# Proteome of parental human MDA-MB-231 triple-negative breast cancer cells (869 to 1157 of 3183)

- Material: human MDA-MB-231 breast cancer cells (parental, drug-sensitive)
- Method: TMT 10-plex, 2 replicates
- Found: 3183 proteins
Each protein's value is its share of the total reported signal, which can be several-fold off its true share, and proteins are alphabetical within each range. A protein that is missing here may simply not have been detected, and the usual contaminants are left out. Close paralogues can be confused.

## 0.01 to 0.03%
AAMP (Angio-associated migratory cell protein) [Q13685]; AASDHPPT (L-aminoadipate-semialdehyde dehydrogenase-phosphopantetheinyl transferase) [Q9NRN7]; ABCE1 (ATP-binding cassette sub-family E member 1) [P61221]; ABCF2 (ATP-binding cassette sub-family F member 2) [Q9UG63]; ACBD5 (Acyl-CoA-binding domain-containing protein 5) [Q5T8D3]; ACSL1 (Long-chain-fatty-acid--CoA ligase 1) [P33121]; ACSL5 (Long-chain-fatty-acid--CoA ligase 5) [Q9ULC5]; AFG3L2 (Mitochondrial inner membrane m-AAA protease component AFG3L2) [Q9Y4W6]; AIFM1 (Apoptosis-inducing factor 1, mitochondrial) [O95831]; AKAP12 (A-kinase anchor protein 12) [Q02952]; AKAP13 (A-kinase anchor protein 13) [Q12802]; ALDH1B1 (Aldehyde dehydrogenase X, mitochondrial) [P30837]; ANK2 (Ankyrin-2) [Q01484]; ANKFY1 (Rabankyrin-5) [Q9P2R3]; ANXA11 (Annexin A11) [P50995]; ANXA3 (Annexin A3) [P12429]; AP1B1 (AP-1 complex subunit beta-1) [Q10567]; APEX1 (DNA repair nuclease/redox regulator APEX1) [P27695]; API5 (Apoptosis inhibitor 5) [Q9BZZ5]; ARF1 (ADP-ribosylation factor 1) [P84077]; ARHGEF1 (Rho guanine nucleotide exchange factor 1) [Q92888]; ARID4B (AT-rich interactive domain-containing protein 4B) [Q4LE39]; ARPC1B (Actin-related protein 2/3 complex subunit 1B) [O15143]; ATF7IP (Activating transcription factor 7-interacting protein 1) [Q6VMQ6]; ATG16L1 (Autophagy-related protein 16-1) [Q676U5]; ATP5F1E (ATP synthase F(1) complex subunit epsilon, mitochondrial) [P56381]; ATP5PD (ATP synthase peripheral stalk subunit d, mitochondrial) [O75947].
ATP6V0D1 (V-type proton ATPase subunit d 1) [P61421]; ATXN10 (Ataxin-10) [Q9UBB4]; BAIAP2 (BAR/IMD domain-containing adapter protein 2) [Q9UQB8]; BAX (Apoptosis regulator BAX) [Q07812]; BCL2L13 (Bcl-2-like protein 13) [Q9BXK5]; BCL7B (B-cell CLL/lymphoma 7 protein family member B) [Q9BQE9]; BLTP3A (Bridge-like lipid transfer protein family member 3A) [Q6BDS2]; BMP2K (BMP-2-inducible protein kinase) [Q9NSY1]; BRD9 (Bromodomain-containing protein 9) [Q9H8M2]; BRI3BP (BRI3-binding protein) [Q8WY22]; BZW1 (eIF5-mimic protein 2) [Q7L1Q6]; C1orf52 (UPF0690 protein C1orf52) [Q8N6N3]; C8orf82 (UPF0598 protein C8orf82) [Q6P1X6]; CACUL1 (CDK2-associated and cullin domain-containing protein 1) [Q86Y37]; CACYBP (Calcyclin-binding protein) [Q9HB71]; CAP2 (Adenylyl cyclase-associated protein 2) [P40123]; CAPRIN1 (Caprin-1) [Q14444]; CC2D1B (Coiled-coil and C2 domain-containing protein 1B) [Q5T0F9]; CCDC9 (Coiled-coil domain-containing protein 9) [Q9Y3X0]; CD40 (Tumor necrosis factor receptor superfamily member 5) [P25942]; CDKN2AIP (CDKN2A-interacting protein) [Q9NXV6]; CENPF (Centromere protein F) [P49454]; CEP131 (Centrosomal protein of 131 kDa) [Q9UPN4]; CEP250 (Centrosome-associated protein CEP250) [Q9BV73]; CFL1 (Cofilin-1) [P23528]; CFL2 (Cofilin-2) [Q9Y281]; CHAF1B (Chromatin assembly factor 1 subunit B) [Q13112].
CLUH (Clustered mitochondria protein homolog) [O75153]; COG4 (Conserved oligomeric Golgi complex subunit 4) [Q9H9E3]; COPE (Coatomer subunit epsilon) [O14579]; COX5B (Cytochrome c oxidase subunit 5B, mitochondrial) [P10606]; CPSF2 (Cleavage and polyadenylation specificity factor subunit 2) [Q9P2I0]; CRYBG1 (Beta/gamma crystallin domain-containing protein 1) [Q9Y4K1]; CTTNBP2NL (CTTNBP2 N-terminal-like protein) [Q9P2B4]; CUL7 (Cullin-7) [Q14999]; CWC15 (Spliceosome-associated protein CWC15 homolog) [Q9P013]; DAG1 (Dystroglycan 1) [Q14118]; DAXX (Death domain-associated protein 6) [Q9UER7]; DHFR (Dihydrofolate reductase) [P00374]; DHX29 (ATP-dependent RNA helicase DHX29) [Q7Z478]; DKC1 (H/ACA ribonucleoprotein complex subunit DKC1) [O60832]; DNAAF5 (Dynein axonemal assembly factor 5) [Q86Y56]; DNAJA2 (DnaJ homolog subfamily A member 2) [O60884]; DNAJC10 (DnaJ homolog subfamily C member 10) [Q8IXB1]; DNTTIP1 (Deoxynucleotidyltransferase terminal-interacting protein 1) [Q9H147]; DSG2 (Desmoglein-2) [Q14126]; DYNC1I2 (Cytoplasmic dynein 1 intermediate chain 2) [Q13409]; EBNA1BP2 (Probable rRNA-processing protein EBP2) [Q99848]; ECI2 (Enoyl-CoA delta isomerase 2) [O75521]; EIF1 (Eukaryotic translation initiation factor 1) [P41567]; EIF3B (Eukaryotic translation initiation factor 3 subunit B) [P55884]; EIF3CL (Eukaryotic translation initiation factor 3 subunit C-like protein) [B5ME19]; EIF3D (Eukaryotic translation initiation factor 3 subunit D) [O15371]; EIF3I (Eukaryotic translation initiation factor 3 subunit I) [Q13347].
EMD (Emerin) [P50402]; EMP2 (Epithelial membrane protein 2) [P54851]; ERH (Enhancer of rudimentary homolog) [P84090]; FAF1 (FAS-associated factor 1) [Q9UNN5]; FAM50A (Protein FAM50A) [Q14320]; FBXL18 (F-box/LRR-repeat protein 18) [Q96ME1]; FHL1 (Four and a half LIM domains protein 1) [Q13642]; FHL2 (Four and a half LIM domains protein 2) [Q14192]; FIS1 (Mitochondrial fission 1 protein) [Q9Y3D6]; FKBP8 (Peptidyl-prolyl cis-trans isomerase FKBP8) [Q14318]; FNBP1 (Formin-binding protein 1) [Q96RU3]; FSTL1 (Follistatin-related protein 1) [Q12841]; FYCO1 (FYVE and coiled-coil domain-containing protein 1) [Q9BQS8]; GALE (UDP-glucose 4-epimerase) [Q14376]; GARS1 (Glycine--tRNA ligase) [P41250]; GATAD2A (Transcriptional repressor p66-alpha) [Q86YP4]; GDI1 (Rab GDP dissociation inhibitor alpha) [P31150]; GET3 (ATPase GET3) [O43681]; GLIPR1 (Glioma pathogenesis-related protein 1) [P48060]; GMPPA (Mannose-1-phosphate guanylyltransferase regulatory subunit alpha) [Q96IJ6]; GMPR2 (GMP reductase 2) [Q9P2T1]; GNAI2 (Guanine nucleotide-binding protein G(i) subunit alpha-2) [P04899]; GOLGA4 (Golgin subfamily A member 4) [Q13439]; GOLGA5 (Golgin subfamily A member 5) [Q8TBA6]; GOSR1 (Golgi SNAP receptor complex member 1) [O95249]; GSS (Glutathione synthetase) [P48637]; GTF2F1 (General transcription factor IIF subunit 1) [P35269].
GUSB (Beta-glucuronidase) [P08236]; HAGH (Hydroxyacylglutathione hydrolase, mitochondrial) [Q16775]; HDAC2 (Histone deacetylase 2) [Q92769]; HEXIM1 (Protein HEXIM1) [O94992]; HGS (Hepatocyte growth factor-regulated tyrosine kinase substrate) [O14964]; HMG20A (High mobility group protein 20A) [Q9NP66]; HMGA2 (High mobility group protein HMGI-C) [P52926]; HMGN2 (Non-histone chromosomal protein HMG-17) [P05204]; HMGN3 (High mobility group nucleosome-binding domain-containing protein 3) [Q15651]; HNRNPH1 (Heterogeneous nuclear ribonucleoprotein H) [P31943]; HNRNPM (Heterogeneous nuclear ribonucleoprotein M) [P52272]; HNRNPUL2 (Heterogeneous nuclear ribonucleoprotein U-like protein 2) [Q1KMD3]; HSDL2 (Hydroxysteroid dehydrogenase-like protein 2) [Q6YN16]; HSPB1 (Heat shock protein beta-1) [P04792]; ICAM1 (Intercellular adhesion molecule 1) [P05362]; IDH1 (Isocitrate dehydrogenase [NADP] cytoplasmic) [O75874]; IFIT1 (Antiviral innate immune response effector IFIT1) [P09914]; IFT43 (Intraflagellar transport protein 43 homolog) [Q96FT9]; ILF2 (Interleukin enhancer-binding factor 2) [Q12905]; ITPA (Inosine triphosphate pyrophosphatase) [Q9BY32]; KIAA1143 (Uncharacterized protein KIAA1143) [Q96AT1]; KIF2C (Kinesin-like protein KIF2C) [Q99661]; KIFBP (KIF-binding protein) [Q96EK5]; LEO1 (RNA polymerase-associated protein LEO1) [Q8WVC0]; LNPK (Endoplasmic reticulum junction formation protein lunapark) [Q9C0E8]; LRBA (Lipopolysaccharide-responsive and beige-like anchor protein) [P50851]; LSS (Lanosterol synthase) [P48449].
LUC7L3 (Luc7-like protein 3) [O95232]; LUZP1 (Leucine zipper protein 1) [Q86V48]; LZTFL1 (Leucine zipper transcription factor-like protein 1) [Q9NQ48]; MAN2A1 (Alpha-mannosidase 2) [Q16706]; MDN1 (Midasin) [Q9NU22]; MED28 (Mediator of RNA polymerase II transcription subunit 28) [Q9H204]; MKI67 (Proliferation marker protein Ki-67) [P46013]; MMAB (Corrinoid adenosyltransferase MMAB) [Q96EY8]; MMTAG2 (Multiple myeloma tumor-associated protein 2) [Q9BU76]; MOB4 (MOB-like protein phocein) [Q9Y3A3]; MORF4L1 (Mortality factor 4-like protein 1) [Q9UBU8]; MRPL39 (Large ribosomal subunit protein mL39) [Q9NYK5]; MRPL45 (Large ribosomal subunit protein mL45) [Q9BRJ2]; MRPS23 (Small ribosomal subunit protein mS23) [Q9Y3D9]; MRPS31 (Small ribosomal subunit protein mS31) [Q92665]; MRTFB (Myocardin-related transcription factor B) [Q9ULH7]; MTR (Methionine synthase) [Q99707]; MYDGF (Myeloid-derived growth factor) [Q969H8]; MYL12B (Myosin regulatory light chain 12B) [O14950]; NAPG (Gamma-soluble NSF attachment protein) [Q99747]; NBN (Nibrin) [O60934]; NDC80 (Kinetochore protein NDC80 homolog) [O14777]; NFATC2 (Nuclear factor of activated T-cells, cytoplasmic 2) [Q13469]; NKRF (NF-kappa-B-repressing factor) [O15226]; NOLC1 (Nucleolar and coiled-body phosphoprotein 1) [Q14978]; NOP16 (Nucleolar protein 16) [Q9Y3C1]; NOP2 (28S rRNA (cytosine(4447)-C(5))-methyltransferase) [P46087].
NOPCHAP1 (NOP protein chaperone 1) [Q8N5I9]; NPLOC4 (Nuclear protein localization protein 4 homolog) [Q8TAT6]; NPTN (Neuroplastin) [Q9Y639]; NRSN2 (Neurensin-2) [Q9GZP1]; NSRP1 (Nuclear speckle splicing regulatory protein 1) [Q9H0G5]; NUF2 (Kinetochore protein Nuf2) [Q9BZD4]; NUP155 (Nuclear pore complex protein Nup155) [O75694]; NUP35 (Nucleoporin NUP35) [Q8NFH5]; OGFR (Opioid growth factor receptor) [Q9NZT2]; OGT (UDP-N-acetylglucosamine--peptide N-acetylglucosaminyltransferase 110 kDa subunit) [O15294]; OSBPL8 (Oxysterol-binding protein-related protein 8) [Q9BZF1]; P4HA1 (Prolyl 4-hydroxylase subunit alpha-1) [P13674]; PAFAH1B3 (Platelet-activating factor acetylhydrolase IB subunit alpha1) [Q15102]; PAK2 (Serine/threonine-protein kinase PAK 2) [Q13177]; PALLD (Palladin) [Q8WX93]; PCYOX1 (Prenylcysteine oxidase 1) [Q9UHG3]; PDCD6 (Programmed cell death protein 6) [O75340]; PFDN1 (Prefoldin subunit 1) [O60925]; PGLS (6-phosphogluconolactonase) [O95336]; PGM3 (Phosphoacetylglucosamine mutase) [O95394]; PHF3 (PHD finger protein 3) [Q92576]; PKN2 (Serine/threonine-protein kinase N2) [Q16513]; PLCG1 (1-phosphatidylinositol 4,5-bisphosphate phosphodiesterase gamma-1) [P19174]; PLS1 (Plastin-1) [Q14651]; PML (Protein PML) [P29590]; POLR2I (DNA-directed RNA polymerase II subunit RPB9) [P36954]; PPFIBP1 (Liprin-beta-1) [Q86W92].
PRAF2 (PRA1 family protein 2) [O60831]; PRKRIP1 (PRKR-interacting protein 1) [Q9H875]; PRMT5 (Protein arginine N-methyltransferase 5) [O14744]; PRPF3 (U4/U6 small nuclear ribonucleoprotein Prp3) [O43395]; PSIP1 (PC4 and SFRS1-interacting protein) [O75475]; PSMA6 (Proteasome subunit alpha type-6) [P60900]; PSMB1 (Proteasome subunit beta type-1) [P20618]; PSMD13 (26S proteasome non-ATPase regulatory subunit 13) [Q9UNM6]; PSMD14 (26S proteasome non-ATPase regulatory subunit 14) [O00487]; PTPA (Serine/threonine-protein phosphatase 2A activator) [Q15257]; PTPN23 (Tyrosine-protein phosphatase non-receptor type 23) [Q9H3S7]; PTPRE (Receptor-type tyrosine-protein phosphatase epsilon) [P23469]; PTPRJ (Receptor-type tyrosine-protein phosphatase eta) [Q12913]; PTTG1IP (Pituitary tumor-transforming gene 1 protein-interacting protein) [P53801]; PUM3 (Pumilio homolog 3) [Q15397]; PURA (Transcriptional activator protein Pur-alpha) [Q00577]; PYGB (Glycogen phosphorylase, brain form) [P11216]; RAC2 (Ras-related C3 botulinum toxin substrate 2) [P15153]; RANBP3 (Ran-binding protein 3) [Q9H6Z4]; RARS1 (Arginine--tRNA ligase, cytoplasmic) [P54136]; RASAL2 (Ras GTPase-activating protein nGAP) [Q9UJF2]; RBM22 (Pre-mRNA-splicing factor RBM22) [Q9NW64]; RDH14 (Retinol dehydrogenase 14) [Q9HBH5]; RFC1 (Replication factor C subunit 1) [P35251]; RIPK1 (Receptor-interacting serine/threonine-protein kinase 1) [Q13546]; RNPEP (Aminopeptidase B) [Q9H4A4]; RPA1 (Replication protein A 70 kDa DNA-binding subunit) [P27694].
RPL12 (Large ribosomal subunit protein uL11) [P30050]; RPL18A (Large ribosomal subunit protein eL20) [Q02543]; RPL22 (Large ribosomal subunit protein eL22) [P35268]; RPL23A (Large ribosomal subunit protein uL23) [P62750]; RPL6 (Large ribosomal subunit protein eL6) [Q02878]; RPLP1 (Large ribosomal subunit protein P1) [P05386]; RPS15A (Small ribosomal subunit protein uS8) [P62244]; RPS25 (Small ribosomal subunit protein eS25) [P62851]; RPS28 (Small ribosomal subunit protein eS28) [P62857]; RRM1 (Ribonucleoside-diphosphate reductase large subunit) [P23921]; RSBN1 (Lysine-specific demethylase 9) [Q5VWQ0]; RSRC1 (Serine/Arginine-related protein 53) [Q96IZ7]; RSRC2 (Arginine/serine-rich coiled-coil protein 2) [Q7L4I2]; RTN4 (Reticulon-4) [Q9NQC3]; S100A2 (Protein S100-A2) [P29034]; SAMD4B (Protein Smaug homolog 2) [Q5PRF9]; SDHA (Succinate dehydrogenase [ubiquinone] flavoprotein subunit, mitochondrial) [P31040]; SERPINH1 (Serpin H1) [P50454]; SETD7 (Histone-lysine N-methyltransferase SETD7) [Q8WTS6]; SETX (Probable helicase senataxin) [Q7Z333]; SGTB (Small glutamine-rich tetratricopeptide repeat-containing protein beta) [Q96EQ0]; SHC1 (SHC-transforming protein 1) [P29353]; SLK (STE20-like serine/threonine-protein kinase) [Q9H2G2]; SMAD3 (Mothers against decapentaplegic homolog 3) [P84022]; SMAD5 (Mothers against decapentaplegic homolog 5) [Q99717]; SMC4 (Structural maintenance of chromosomes protein 4) [Q9NTJ3]; SMYD5 (Protein-lysine N-trimethyltransferase SMYD5) [Q6GMV2].
SNRNP70 (U1 small nuclear ribonucleoprotein 70 kDa) [P08621]; SOAT1 (Sterol O-acyltransferase 1) [P35610]; SP1 (Transcription factor Sp1) [P08047]; SPATS2L (SPATS2-like protein) [Q9NUQ6]; SRFBP1 (Serum response factor-binding protein 1) [Q8NEF9]; SRM (Spermidine synthase) [P19623]; SRP54 (Signal recognition particle subunit SRP54) [P61011]; SRP68 (Signal recognition particle subunit SRP68) [Q9UHB9]; STK38 (Serine/threonine-protein kinase 38) [Q15208]; STRN4 (Striatin-4) [Q9NRL3]; STX2 (Syntaxin-2) [P32856]; SUCLA2 (Succinate--CoA ligase [ADP-forming] subunit beta, mitochondrial) [Q9P2R7]; SUOX (Sulfite oxidase, mitochondrial) [P51687]; SYAP1 (Synapse-associated protein 1) [Q96A49]; SYTL2 (Synaptotagmin-like protein 2) [Q9HCH5]; TAP2 (Antigen peptide transporter 2) [Q03519]; TARDBP (TAR DNA-binding protein 43) [Q13148]; TCOF1 (Treacle protein) [Q13428]; TM9SF2 (Transmembrane 9 superfamily member 2) [Q99805]; TMA16 (Translation machinery-associated protein 16) [Q96EY4]; TMEM245 (Transmembrane protein 245) [Q9H330]; TP53 (Cellular tumor antigen p53) [P04637]; TPD52 (Tumor protein D52) [P55327]; TPD52L2 (Tumor protein D54) [O43399]; TUBB6 (Tubulin beta-6 chain) [Q9BUF5]; TXLNG (Gamma-taxilin) [Q9NUQ3]; UBA1 (Ubiquitin-like modifier-activating enzyme 1) [P22314].
UBE2T (Ubiquitin-conjugating enzyme E2 T) [Q9NPD8]; UFD1 (Ubiquitin recognition factor in ER-associated degradation protein 1) [Q92890]; UFL1 (E3 UFM1-protein ligase 1) [O94874]; UQCC2 (Ubiquinol-cytochrome c reductase complex assembly factor 2) [Q9BRT2]; USO1 (General vesicular transport factor p115) [O60763]; USP10 (Ubiquitin carboxyl-terminal hydrolase 10) [Q14694]; USP14 (Ubiquitin carboxyl-terminal hydrolase 14) [P54578]; VAMP3 (Vesicle-associated membrane protein 3) [Q15836]; WARS1 (Tryptophan--tRNA ligase, cytoplasmic) [P23381]; WBP11 (WW domain-binding protein 11) [Q9Y2W2]; WDHD1 (WD repeat and HMG-box DNA-binding protein 1) [O75717]; WDR11 (WD repeat-containing protein 11) [Q9BZH6]; WDR36 (WD repeat-containing protein 36) [Q8NI36]; WDR5 (WD repeat-containing protein 5) [P61964]; XAB2 (Pre-mRNA-splicing factor SYF1) [Q9HCS7]; XRN2 (5'-3' exoribonuclease 2) [Q9H0D6]; ZC3HAV1 (Zinc finger CCCH-type antiviral protein 1) [Q7Z2W4]; ZCCHC8 (Zinc finger CCHC domain-containing protein 8) [Q6NZY4]; ZEB1 (Zinc finger E-box-binding homeobox 1) [P37275].